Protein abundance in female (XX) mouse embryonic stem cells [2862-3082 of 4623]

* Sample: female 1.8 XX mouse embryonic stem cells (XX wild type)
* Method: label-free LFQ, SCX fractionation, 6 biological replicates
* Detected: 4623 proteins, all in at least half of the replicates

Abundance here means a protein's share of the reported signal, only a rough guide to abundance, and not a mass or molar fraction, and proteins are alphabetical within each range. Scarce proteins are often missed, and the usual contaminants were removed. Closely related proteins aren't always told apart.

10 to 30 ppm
* Aar2 (Protein AAR2 homolog)
* Aasdhppt (L-aminoadipate-semialdehyde dehydrogenase-phosphopantetheinyl transferase)
* Abcd3 (ATP-binding cassette sub-family D member 3)
* Acadl (Long-chain specific acyl-CoA dehydrogenase, mitochondrial)
* Acadsb (Short/branched chain specific acyl-CoA dehydrogenase, mitochondrial)
* Actr1b (Beta-centractin)
* Adat2 (tRNA-specific adenosine deaminase 2)
* Adpgk (ADP-dependent glucokinase)
* Aldoc (Fructose-bisphosphate aldolase C)
* Ankfy1 (Rabankyrin-5)
* Appl1 (DCC-interacting protein 13-alpha)
* Arfip1 (Arfaptin-1)
* Arhgef1 (Rho guanine nucleotide exchange factor 1)
* Arhgef7 (Rho guanine nucleotide exchange factor 7)
* Arid5b (AT-rich interactive domain-containing protein 5B)
* Arih2 (E3 ubiquitin-protein ligase ARIH2)
* Arln (Sarcoplasmic/endoplasmic reticulum calcium ATPase regulator ARLN)
* Armc6 (Armadillo repeat-containing protein 6)
* Arxes2/Arxes1 (Adipocyte-related X-chromosome expressed sequence 2)
* Atp6ap2 (Renin receptor)
* AU018091 (Expressed sequence AU018091)
* Bcas3 (BCAS3 microtubule associated cell migration factor)
* Bend3 (BEN domain-containing protein 3)
* Blvra (Biliverdin reductase A)
* Bub1 (Mitotic checkpoint serine/threonine-protein kinase BUB1)
* Bud23 (18S rRNA (guanine-N(7))-methyltransferase)
* Camk2b (Calcium/calmodulin-dependent protein kinase type II subunit beta)
* Carhsp1 (Calcium-regulated heat stable protein 1)
* Cask (Peripheral plasma membrane protein CASK)
* Cast (Calpastatin)
* Cbl (E3 ubiquitin-protein ligase CBL)
* Cdca7 (Cell division cycle-associated protein 7)
* Cdk5rap2 (CDK5 regulatory subunit-associated protein 2)
* Cdkn2aipnl (CDKN2AIP N-terminal-like protein)
* Cep43 (Centrosomal protein 43)
* Chmp3 (Charged multivesicular body protein 3)
* Cmtr1 (Cap-specific mRNA (nucleoside-2'-O-)-methyltransferase 1)
* Cog1 (Conserved oligomeric Golgi complex subunit 1)
* Cog7 (Conserved oligomeric Golgi complex subunit 7)
* Creb1 (Cyclic AMP-responsive element-binding protein 1)
* Crip1 (Cysteine-rich protein 1)
* Csnk1d/Csnk1e (Casein kinase I isoform delta)
* Cwc22 (Pre-mRNA-splicing factor CWC22 homolog)
* Dag1 (Dystroglycan 1)
* Dcaf7 (DDB1- and CUL4-associated factor 7)
* Dcun1d5 (DCN1-like protein 5)
* Dennd4c (DENN domain-containing protein 4C)
* Dgcr8 (Microprocessor complex subunit DGCR8)
* Dhx33 (ATP-dependent RNA helicase DHX33)
* Diaph2 (Protein diaphanous homolog 2)
* Diaph3 (Protein diaphanous homolog 3)
* Dna2 (DNA replication ATP-dependent helicase/nuclease DNA2)
* Dnajc17 (DnaJ homolog subfamily C member 17)
* Dr1 (Protein Dr1)
* Dynll2 (Dynein light chain 2, cytoplasmic)
* Eci2 (Enoyl-CoA delta isomerase 2)
* Ehmt2 (Histone-lysine N-methyltransferase EHMT2)
* Emc7 (Endoplasmic reticulum membrane protein complex subunit 7)
* Eri1 (3'-5' exoribonuclease 1)
* Exoc2 (Exocyst complex component 2)
* Fads2 (Acyl-CoA 6-desaturase)
* Faf2 (FAS-associated factor 2)
* Fbxl19 (F-box/LRR-repeat protein 19)
* Flii (Protein flightless-1 homolog)
* Fyttd1 (UAP56-interacting factor)
* Gab1 (GRB2-associated-binding protein 1)
* Gins3 (DNA replication complex GINS protein PSF3)
* Golga4 (Golgin subfamily A member 4)
* Gtf3c1 (General transcription factor 3C polypeptide 1)
* Haus3 (HAUS augmin-like complex subunit 3)
* Hgs (Hepatocyte growth factor-regulated tyrosine kinase substrate)
* Hira (Protein HIRA)
* Hirip3 (HIRA-interacting protein 3)
* Hk1 (Hexokinase-1)
* Hnrnph3 (Heterogeneous nuclear ribonucleoprotein H3)
* Ilk (Scaffold protein ILK)
* Ints12 (Integrator complex subunit 12)
* Ints2 (Integrator complex subunit 2)
* Iqgap2 (Ras GTPase-activating-like protein IQGAP2)
* Ireb2 (Iron-responsive element-binding protein 2)
* Ist1 (IST1 homolog)
* Itpr3 (Inositol 1,4,5-trisphosphate-gated calcium channel ITPR3)
* Kdsr (3-ketodihydrosphingosine reductase)
* Lamtor5 (Ragulator complex protein LAMTOR5)
* Lnpk (Endoplasmic reticulum junction formation protein lunapark)
* Lypla2 (Acyl-protein thioesterase 2)
* Lztfl1 (Leucine zipper transcription factor-like protein 1)
* Map6 (Microtubule-associated protein 6)
* Marchf5 (E3 ubiquitin-protein ligase MARCHF5)
* Mark3 (MAP/microtubule affinity-regulating kinase 3)
* Mcat (Malonyl-CoA-acyl carrier protein transacylase, mitochondrial)
* Mcm3ap (Germinal-center associated nuclear protein)
* Me1 (NADP-dependent malic enzyme)
* Med25 (Mediator of RNA polymerase II transcription subunit 25)
* Mettl3 (N(6)-adenosine-methyltransferase catalytic subunit METTL3)
* Mien1 (Migration and invasion enhancer 1)
* Mlh1 (DNA mismatch repair protein Mlh1)
* Mmrn2 (Multimerin-2)
* Mon2 (Protein MON2 homolog)
* Morc2a (ATPase MORC2A)
* Mrpl14 (Large ribosomal subunit protein uL14m)
* Mrpl23 (Large ribosomal subunit protein uL23m)
* Mrpl4 (Large ribosomal subunit protein uL4m)
* Mrpl47 (Large ribosomal subunit protein uL29m)
* Mrps16 (Small ribosomal subunit protein bS16m)
* Mrps6 (Small ribosomal subunit protein bS6m)
* Mtor (Serine/threonine-protein kinase mTOR)
* Mtr (Methionine synthase)
* Myo10 (Unconventional myosin-X)
* Ncstn (Nicastrin)
* Ndufb7 (NADH dehydrogenase [ubiquinone] 1 beta subcomplex subunit 7)
* Nhlrc2 (NHL repeat-containing protein 2)
* Nin (Ninein)
* Nt5c3b (7-methylguanosine phosphate-specific 5'-nucleotidase)
* Ntan1 (Protein N-terminal asparagine amidohydrolase)
* Nudcd3 (NudC domain-containing protein 3)
* Nudt2 (Bis(5'-nucleosyl)-tetraphosphatase [asymmetrical])
* Nusap1 (Nucleolar and spindle-associated protein 1)
* Ogfod1 (Prolyl 3-hydroxylase OGFOD1)
* Otud6a (OTU domain-containing protein 6A)
* Oxa1l (Mitochondrial inner membrane protein OXA1L)
* Oxr1 (Oxidation resistance protein 1)
* Pawr (PRKC apoptosis WT1 regulator protein)
* Pccb (Propionyl-CoA carboxylase beta chain, mitochondrial)
* Pdia5 (Protein disulfide-isomerase A5)
* Pdk1 ([Pyruvate dehydrogenase (acetyl-transferring)] kinase isozyme 1, mitochondrial)
* Pex13 (Peroxisomal membrane protein PEX13)
* Pgrmc2 (Membrane-associated progesterone receptor component 2)
* Phip (PH-interacting protein)
* Pias4 (E3 SUMO-protein ligase PIAS4)
* Pih1d1 (PIH1 domain-containing protein 1)
* Pik3c3 (Phosphatidylinositol 3-kinase catalytic subunit type 3)
* Pinx1 (PIN2/TERF1-interacting telomerase inhibitor 1)
* Plcg2 (1-phosphatidylinositol 4,5-bisphosphate phosphodiesterase gamma-2)
* Plekhf2 (Pleckstrin homology domain-containing family F member 2)
* Plxnb2 (Plexin-B2)
* Pmm2 (Phosphomannomutase 2)
* Polr3a (DNA-directed RNA polymerase)
* Polr3d (DNA-directed RNA polymerase III subunit RPC4)
* Ppfia1 (Ppfia1 protein)
* Ppic (Peptidyl-prolyl cis-trans isomerase C)
* Ppm1b (Protein phosphatase 1B)
* Ppp1r10 (Serine/threonine-protein phosphatase 1 regulatory subunit 10)
* Ppp3r1 (Calcineurin subunit B type 1)
* Ptpn11 (Tyrosine-protein phosphatase non-receptor type 11)
* Ptprf (Receptor-type tyrosine-protein phosphatase F)
* Pura (Transcriptional activator protein Pur-alpha)
* Q3U6N9 (UPF0488 protein C8orf33 homolog)
* Qser1 (Glutamine and serine-rich protein 1)
* R3hdm1 (R3H domain containing 1)
* Rab23 (Ras-related protein Rab-23)
* Rasa1 (Ras GTPase-activating protein 1)
* Rbbp9 (Serine hydrolase RBBP9)
* Rbfox2/Rbfox1 (RNA binding protein fox-1 homolog 2)
* Rbm5 (RNA-binding protein 5)
* Rfx1 (MHC class II regulatory factor RFX1)
* Rnaseh2c (Ribonuclease H2 subunit C)
* Rnf213 (E3 ubiquitin-protein ligase RNF213)
* Rpp25 (Ribonuclease P protein subunit p25)
* Rpp38 (Ribonuclease P protein subunit p38)
* Rrp8 (Ribosomal RNA-processing protein 8)
* Sacm1l (Phosphatidylinositol-3-phosphatase SAC1)
* Safb2 (Scaffold attachment factor B2)
* Sap30 (Histone deacetylase complex subunit SAP30)
* Sar1b (Small COPII coat GTPase SAR1B)
* Sdhaf2 (Succinate dehydrogenase assembly factor 2, mitochondrial)
* Septin3 (Neuronal-specific septin-3)
* Sfxn3 (Sideroflexin-3)
* Skic2 (Superkiller complex protein 2)
* Slc12a2 (Solute carrier family 12 member 2)
* Slc12a7 (Solute carrier family 12 member 7)
* Smarcal1 (SWI/SNF-related matrix-associated actin-dependent regulator of chromatin subfamily A-like protein 1)
* Smpdl3b (Acid sphingomyelinase-like phosphodiesterase 3b)
* Snx18 (Sorting nexin-18)
* Srgap2 (SLIT-ROBO Rho GTPase-activating protein 2)
* Sri (Sorcin)
* Ss18 (Protein SSXT)
* Strn4 (Striatin-4)
* Stxbp2 (Syntaxin-binding protein 2)
* Svil (Supervillin)
* Taf6 (Transcription initiation factor TFIID subunit 6)
* Tanc1 (Protein TANC1)
* Tarbp2 (RISC-loading complex subunit TARBP2)
* Tbcc (Tubulin-specific chaperone C)
* Tbx3 (T-box transcription factor TBX3)
* Tdp1 (Tyrosyl-DNA phosphodiesterase 1)
* Tefm (Transcription elongation factor, mitochondrial)
* Tex30 (Testis-expressed protein 30)
* Tfb1m (Dimethyladenosine transferase 1, mitochondrial)
* Tfcp2l1 (Transcription factor CP2-like protein 1)
* Tfdp1 (Transcription factor Dp-1)
* Timm17b (Mitochondrial import inner membrane translocase subunit Tim17-B)
* Tmed2 (Transmembrane emp24 domain-containing protein 2)
* Tmtc3 (Protein O-mannosyl-transferase TMTC3)
* Tmx3 (Protein disulfide-isomerase TMX3)
* Tnpo2 (Transportin-2)
* Tpm2 (Tropomyosin beta chain)
* Trmt61a (tRNA (adenine(58)-N(1))-methyltransferase catalytic subunit TRMT61A)
* Ubac1 (Ubiquitin-associated domain-containing protein 1)
* Ube2e1 (Ubiquitin-conjugating enzyme E2 E1)
* Ube2g1 (Ubiquitin-conjugating enzyme E2 G1)
* Ube2q1 (Ubiquitin-conjugating enzyme E2 Q1)
* Ube2r2 (Ubiquitin-conjugating enzyme E2 R2)
* Ubl7 (Ubiquitin-like protein 7)
* Upf3b (UPF3 regulator of nonsense transcripts homolog B (yeast))
* Vamp3 (Vesicle-associated membrane protein 3)
* Virma (Protein virilizer homolog)
* Washc1 (WASH complex subunit 1)
* Washc5 (WASH complex subunit 5)
* Wdr44 (WD repeat-containing protein 44)
* Wipi2 (WD repeat domain phosphoinositide-interacting protein 2)
* Wnk3 (Serine/threonine-protein kinase WNK3)
* Ylpm1 (YLP motif-containing protein 1)
* Zfand1 (AN1-type zinc finger protein 1)
* Zfp977 (Zinc finger protein 977)
* Zfp987 (Predicted gene, OTTMUSG00000010173)
* Zmat2 (Zinc finger matrin-type protein 2)
* Znf280c (Zinc finger protein 280C)
* Znf330 (Zinc finger protein 330)
* Znf830 (Zinc finger protein 830)
* Zwilch (Protein zwilch homolog)